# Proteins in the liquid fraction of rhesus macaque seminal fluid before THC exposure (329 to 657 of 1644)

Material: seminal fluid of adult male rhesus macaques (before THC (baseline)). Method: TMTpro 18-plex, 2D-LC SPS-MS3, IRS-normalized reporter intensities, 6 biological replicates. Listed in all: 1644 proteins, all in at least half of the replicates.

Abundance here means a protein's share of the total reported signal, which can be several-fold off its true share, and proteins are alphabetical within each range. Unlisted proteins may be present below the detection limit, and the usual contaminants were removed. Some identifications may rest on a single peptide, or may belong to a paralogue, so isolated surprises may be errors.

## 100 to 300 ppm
• ABHD14B (Abhydrolase domain containing 14B)
• ACOT7 (Uncharacterized protein)
• ACTC1 (Actin alpha cardiac muscle 1)
• ACTN4 (Actinin alpha 4)
• ADAM9 (ADAM metallopeptidase domain 9)
• AGRN (Agrin)
• AGT (Angiotensinogen)
• ALCAM (Activated leukocyte cell adhesion molecule)
• ALDH9A1 (4-trimethylaminobutyraldehyde dehydrogenase)
• AMBP (Protein AMBP)
• ANG (Angiogenin)
• ANXA13 (Annexin)
• ANXA3 (Annexin)
• ANXA6 (Annexin)
• APLP2 (Amyloid beta precursor like protein 2)
• ARHGDIA (Rho GDP dissociation inhibitor alpha)
• ART3 (NAD(P)(+)--arginine ADP-ribosyltransferase)
• B2M (Beta-2-microglobulin)
• BST1 (ADP-ribosyl cyclase/cyclic ADP-ribose hydrolase)
• C8A (Complement C8 alpha chain)
• C8B (Complement component 8 subunit beta)
• CALU (Calumenin)
• CAP1 (Adenylyl cyclase-associated protein)
• CAPN1 (Calcium-activated neutral proteinase 1)
• CAT (Catalase)
• CD46 (Membrane cofactor protein)
• CHIT1 (Chitinase)
• CLIC4 (Chloride intracellular channel protein)
• CLN5 (Uncharacterized protein)
• CNP (2',3'-cyclic-nucleotide 3'-phosphodiesterase)
• CNTN3 (Contactin 3)
• CSNK2B (Casein kinase II subunit beta)
• CTSA (Carboxypeptidase)
• CTSS (Cathepsin S)
• CYCS (Cytochrome c)
• DDB1 (DNA damage-binding protein 1)
• DDR1 (Receptor protein-tyrosine kinase)
• DDT (Uncharacterized protein)
• DEFB116 (Beta-defensin)
• DNAJA4 (DnaJ heat shock protein family (Hsp40) member A4)
• DPP3 (Dipeptidyl peptidase 3)
• DSP (Desmoplakin)
• EDDM3A (RNAse_Pc domain-containing protein)
• EEF2 (Elongation factor 2)
• EGK_20852 (Purine nucleoside phosphorylase)
• ENPEP (Aminopeptidase)
• ENPP2 (Ectonucleotide pyrophosphatase/phosphodiesterase 2)
• FAM3C (Protein FAM3C)
• FH (Fumarate hydratase, mitochondrial)
• GALNT2 (Polypeptide N-acetylgalactosaminyltransferase)
• GLB1 (Beta-galactosidase)
• GLO1 (Glyoxalase I)
• GLUL (Glutamine synthetase)
• GPC1 (Glypican-1)
• GSS (Glutathione synthetase)
• GUSB (Beta-glucuronidase)
• HAGH (Hydroxyacylglutathione hydrolase)
• HSPA4 (Heat shock 70 kDa protein 4)
• IL6ST (Interleukin 6 signal transducer)
• IZUMO4 (IZUMO family member 4)
• JMJD8 (Jumonji domain containing 8)
• KLK15 (Kallikrein related peptidase 15)
• KNG1 (Kininogen 1)
• LDHAL6B (L-lactate dehydrogenase)
• LGALS3 (Galectin)
• LIPG (Phospholipase A1)
• LMAN2 (Lectin, mannose binding 2)
• LOC106999628 (Ig-like domain-containing protein)
• LOC698176 (Lysozyme)
• LOC711061 (PKS_ER domain-containing protein)
• LUM (Lumican)
• MAN2A1 (Alpha-mannosidase)
• MDH2 (Malate dehydrogenase)
• MEGF8 (Multiple EGF like domains 8)
• MMP7 (Matrix metallopeptidase 7)
• MPI (Mannose-6-phosphate isomerase)
• MPST (Sulfurtransferase)
• MYG1 (MYG1 exonuclease)
• MYO1D (Myosin ID)
• NAMPT (Nicotinamide phosphoribosyltransferase)
• NAXE (NAD(P)H-hydrate epimerase)
• NEU1 (Exo-alpha-sialidase)
• NT5E (Ecto-5'-nucleotidase)
• OPTC (Opticin)
• PAM (Peptidyl-glycine alpha-amidating monooxygenase isoform a preproprotein)
• PATE1 (Uncharacterized protein)
• PCMT1 (Protein-L-isoaspartate O-methyltransferase)
• PDCD6IP (Programmed cell death 6 interacting protein)
• PDIA4 (Protein disulfide-isomerase A4)
• PFKM (ATP-dependent 6-phosphofructokinase)
• PFN1 (Profilin)
• PGAP6 (Post-glycosylphosphatidylinositol attachment to proteins 6)
• PGM2 (Phosphoglucomutase-2)
• PLOD3 (Procollagen-lysine 5-dioxygenase)
• PPP1R7 (Protein phosphatase 1 regulatory subunit 7)
• PPP2R1A (Protein phosphatase 2 scaffold subunit Aalpha)
• PPP5C (Serine/threonine-protein phosphatase)
• PRKACG (cAMP-dependent protein kinase)
• PRSS50 (Uncharacterized protein)
• PRSS55 (Peptide-methionine (S)-S-oxide reductase)
• PSMA2 (Proteasome subunit alpha type)
• PSMA5 (Proteasome subunit alpha type)
• PSMB1 (Proteasome subunit beta)
• PSMC3 (26S protease regulatory subunit 6A)
• PSME4 (Proteasome activator complex subunit 4)
• RAB11B (RAB11B, member RAS oncogene family)
• RAB2A (RAB2A, member RAS oncogene family)
• RAD23B (UV excision repair protein RAD23)
• RCN1 (Uncharacterized protein)
• RNASE10 (Inactive ribonuclease-like protein 10)
• RTN4RL1 (Reticulon-4 receptor-like 1)
• SEMA5A (Semaphorin 5A)
• SERPINA7 (Serpin family A member 7)
• SERPINI1 (Neuroserpin)
• SIL1 (SIL1 nucleotide exchange factor)
• SLC29A1 (HATPase_c domain-containing protein)
• SLC44A2 (Choline transporter-like protein)
• SLITRK2 (SLIT and NTRK like family member 2)
• SPINK8 (Kazal-like domain-containing protein)
• SPINT1 (Uncharacterized protein)
• ST13 (Hsc70-interacting protein)
• TALDO1 (Transaldolase)
• TARS1 (Threonyl-tRNA synthetase)
• TEX101 (Testis expressed 101)
• TGOLN2 (Trans-golgi network protein 2)
• TMPRSS2 (Transmembrane serine protease 2)
• TPP1 (Tripeptidyl aminopeptidase)
• TXN (Thioredoxin)
• UBE2L3 (UBC core domain-containing protein)
• VCL (Metavinculin)
• VCP (15S Mg(2+)-ATPase p97 subunit)
• WARS1 (Tryptophan--tRNA ligase, cytoplasmic)
• WDR1 (WD repeat domain 1)
• XPNPEP1 (X-prolyl aminopeptidase 1)
• ZPBP2 (Zona pellucida binding protein 2)

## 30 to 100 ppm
• A0A1D5QG59 (Ig-like domain-containing protein)
• A0A1D5R147 (Pyruvate kinase)
• A0A5F7ZA98 (Ig-like domain-containing protein)
• A0A5F8AL44 (Ig-like domain-containing protein)
• A0A5F8AUD6 (Ig-like domain-containing protein)
• ACAT2 (Uncharacterized protein)
• ACO2 (Aconitate hydratase, mitochondrial)
• ACTR1A (Actin related protein 1A)
• ADSL (Adenylosuccinate lyase)
• AKR1A1 (Alcohol dehydrogenase)
• ALDOC (Fructose-bisphosphate aldolase)
• AMH (Muellerian-inhibiting factor)
• APOC1B (Apolipoprotein C-I, basic form)
• APOD (Apolipoprotein D)
• ARMT1 (Sugar phosphate phosphatase)
• ARRDC1 (Arrestin domain containing 1)
• ARSB (Arylsulfatase B)
• ASL (Argininosuccinate lyase)
• ATP2B4 (Calcium-transporting ATPase)
• B4GAT1 (Beta-1,4-glucuronyltransferase 1)
• BPI (Bactericidal permeability-increasing protein)
• BPIFA2 (BPI1 domain-containing protein)
• C1GALT1C1 (C1GALT1-specific chaperone 1)
• C4BPA (Complement component 4 binding protein alpha)
• C8G (Complement C8 gamma chain)
• CAB39 (Calcium-binding protein 39)
• CACNA2D1 (Calcium voltage-gated channel auxiliary subunit alpha2delta 1)
• CALM1 (Uncharacterized protein)
• CAPG (Macrophage-capping protein)
• CAPNS1 (Calcium-activated neutral proteinase small subunit)
• CAPZB (F-actin-capping protein subunit beta)
• CCT6B (Chaperonin containing TCP1 subunit 6B)
• CD14 (Monocyte differentiation antigen CD14)
• CD63 (Tetraspanin)
• CD9 (Tetraspanin)
• CDC42 (Cell division control protein 42 homolog)
• CHAD (Uncharacterized protein)
• CHI3L1 (Chitinase-3-like protein 1)
• CHID1 (Chitinase domain containing 1)
• CLIC1 (Chloride intracellular channel protein)
• CLTC (Clathrin heavy chain)
• CMBL (Carboxymethylenebutenolidase homolog)
• CMTM2 (CKLF like MARVEL transmembrane domain containing 2)
• CNTFR (Ciliary neurotrophic factor receptor)
• COL18A1 (Collagen type XVIII alpha 1 chain)
• CPM (Carboxypeptidase M)
• CPPED1 (Calcineurin-like phosphoesterase domain-containing protein 1)
• CS (Citrate synthase)
• CSRP1 (Cysteine and glycine rich protein 1)
• CSTB (Cystatin B)
• CTSV (Cathepsin V)
• CUTC (Copper homeostasis protein cutC homolog)
• DBI (Diazepam binding inhibitor, acyl-CoA binding protein)
• DNAJC3 (DnaJ homolog subfamily C member 3)
• DPEP2 (Dipeptidase)
• DYNLL2 (Dynein light chain)
• EDA (Ectodysplasin A)
• EEF1A1 (Elongation factor 1-alpha)
• EEF1G (Elongation factor 1-gamma)
• ENPP4 (AP3A hydrolase)
• ENTPD3 (Ectonucleoside triphosphate diphosphohydrolase 3)
• EPPIN (Eppin)
• ESD (S-formylglutathione hydrolase)
• F11R (Junctional adhesion molecule 1)
• F12 (Coagulation factor XII)
• F2 (Coagulation factor II)
• F6WAM6 (Ig-like domain-containing protein)
• FABP4 (Adipocyte-type fatty acid-binding protein)
• FAH (Fumarylacetoacetase)
• FETUB (Fetuin B)
• FGA (Fibrinogen alpha chain)
• FGB (Fibrinogen beta chain)
• FN1 (Fibronectin)
• FUT5 (Fucosyltransferase 5)
• GALNT1 (Polypeptide N-acetylgalactosaminyltransferase)
• GALNT7 (Polypeptide N-acetylgalactosaminyltransferase)
• GANAB (Glucosidase II alpha subunit)
• GAPDHS (Glyceraldehyde-3-phosphate dehydrogenase)
• GBA (Glucosylceramidase)
• GDI1 (Rab GDP dissociation inhibitor)
• GGT6 (Uncharacterized protein)
• GLA (Alpha-galactosidase)
• GNPDA2 (Glucosamine-6-phosphate deaminase)
• GOT2 (Aspartate aminotransferase)
• GPX3 (Glutathione peroxidase)
• GSR (Glutathione reductase)
• GSTO1 (Glutathione S-transferase omega)
• H9H523 (Ig-like domain-containing protein)
• HDHD2 (Haloacid dehalogenase-like hydrolase domain-containing protein 2)
• IDUA (Uncharacterized protein)
• IGFALS (Insulin like growth factor binding protein acid labile subunit)
• IGFBP6 (Insulin-like growth factor-binding protein 6)
• IQGAP2 (IQ motif containing GTPase activating protein 2)
• JUP (Junction plakoglobin)
• KLHL10 (Kelch like family member 10)
• KLKB1 (Kallikrein B1)
• LAMP2 (Lysosomal associated membrane protein 2)
• LCN12 (Lipocalin 12)
• LCN9 (Lipocalin 9)
• LHPP (Phospholysine phosphohistidine inorganic pyrophosphate phosphatase)
• LIPI (Lipase domain-containing protein)
• LMLN (Leishmanolysin-like peptidase)
• LOC106995352 (UPAR/Ly6 domain-containing protein)
• LOC106999672 (Beta-defensin)
• LOC114669773 (Alpha-amylase)
• LOC697471 (Acylphosphatase-like domain-containing protein)
• LOC710798 (Pyruvate kinase)
• LOC720791 (Ribonuclease inhibitor)
• LOC722305 (Ovostatin homolog 2-like)
• LRG1 (Leucine rich alpha-2-glycoprotein 1)
• LRRC57 (Leucine rich repeat containing 57)
• LYPD3 (UPAR/Ly6 domain-containing protein)
• LYPD4 (LY6/PLAUR domain containing 4)
• LYPD8 (UPAR/Ly6 domain-containing protein)
• MAN1C1 (alpha-1,2-Mannosidase)
• MANSC1 (Loss of heterozygosity 12 chromosomal region 3 protein)
• MBTPS1 (Membrane bound transcription factor peptidase, site 1)
• MDK (Midkine)
• MED17 (Cofactor required for Sp1 transcriptional activation subunit 6)
• MGAT1 (Alpha-1,3-mannosyl-glycoprotein 2-beta-N-acetylglucosaminyltransferase)
• MOGS (Mannosyl-oligosaccharide glucosidase)
• MSLN (Mesothelin)
• MYDGF (Uncharacterized protein)
• MYH9 (Myosin heavy chain 9)
• NIT2 (Nitrilase family member 2)
• NPNT (Nephronectin)
• NSF (Vesicle-fusing ATPase)
• NTRK2 (Tyrosine-protein kinase receptor)
• OS9 (OS9 endoplasmic reticulum lectin)
• PGRMC1 (Membrane-associated progesterone receptor component 1)
• PITPNB (Phosphatidylinositol transfer protein beta)
• PLA2G15 (Group XV phospholipase A2)
• PLOD2 (Procollagen-lysine,2-oxoglutarate 5-dioxygenase 2)
• PON2 (Paraoxonase)
• PPT1 (Palmitoyl-protein hydrolase 1)
• PRDX5 (Peroxiredoxin-5)
• PREP (Prolyl endopeptidase)
• PRKAR1A (Protein kinase cAMP-dependent type I regulatory subunit alpha)
• PRKCSH (Glucosidase 2 subunit beta)
• PROS1 (Vitamin K-dependent protein S)
• PRSS54 (Serine protease 54)
• PSMB2 (Proteasome subunit beta)
• PSMB3 (Proteasome subunit beta)
• PSMB4 (Proteasome subunit beta)
• PSMB6 (Proteasome subunit beta)
• PSMB7 (Proteasome subunit beta)
• PSMC1 (26S protease regulatory subunit 4)
• PSMC6 (AAA domain-containing protein)
• PSMD1 (26S proteasome non-ATPase regulatory subunit 1)
• PSMD11 (Proteasome 26S subunit, non-ATPase 11)
• PSMD13 (26S proteasome non-ATPase regulatory subunit 13)
• PSMD2 (26S proteasome non-ATPase regulatory subunit 2)
• PSMD3 (26S proteasome non-ATPase regulatory subunit 3)
• PXYLP1 (2-phosphoxylose phosphatase 1)
• PZP (Uncharacterized protein)
• QDPR (Quinoid dihydropteridine reductase)
• RAB8A (Oncogene c-mel)
• RAC1 (Uncharacterized protein)
• RAN (GTP-binding nuclear protein Ran)
• RBBP9 (Putative hydrolase RBBP9)
• RBP4 (Plasma retinol-binding protein)
• RRBP1 (Ribosome binding protein 1)
• SCN4B (Ig-like domain-containing protein)
• SDF4 (45 kDa calcium-binding protein)
• SELENOF (Sep15_SelM domain-containing protein)
• SERPINB6 (Serpin family B member 6)
• SFN (14-3-3 protein sigma)
• SLC16A1 (Monocarboxylate transporter 1)
• SLC26A2 (Sulfate transporter)
• SMPD1 (Sphingomyelin phosphodiesterase)
• SOD2 (Superoxide dismutase [Mn], mitochondrial)
• SPACA9 (Sperm acrosome associated 9)
• STC2 (Stanniocalcin 2)
• STXBP2 (Syntaxin binding protein 2)
• TFPI (Tissue factor pathway inhibitor)
• TFRC (Transferrin receptor protein 1)
• THBS2 (Uncharacterized protein)
• TOR1AIP2 (Torsin-1A-interacting protein 2 isoform b)
• TTC38 (Tetratricopeptide repeat protein 38)
• TWSG1 (Twisted gastrulation protein homolog 1)
• TXNDC2 (Thioredoxin domain-containing protein)
• TXNRD1 (Thioredoxin-disulfide reductase)
• UAP1 (UDP-N-acetylglucosamine pyrophosphorylase 1)
• UBE2V1 (Lipid_desat domain-containing protein)
• UCHL1 (Ubiquitin carboxyl-terminal hydrolase)
• UCHL3 (Ubiquitin carboxyl-terminal hydrolase)
• VAT1 (Vesicle amine transport 1)
• VSIG10L (Uncharacterized protein)
• VTN (Vitronectin)
• WFDC13 (Protein WFDC13)
• XPO1 (Exportin-1)
• XPO7 (Exportin 7)
• YAF2 (YY1 associated factor 2)
• YWHAE (14-3-3 protein epsilon)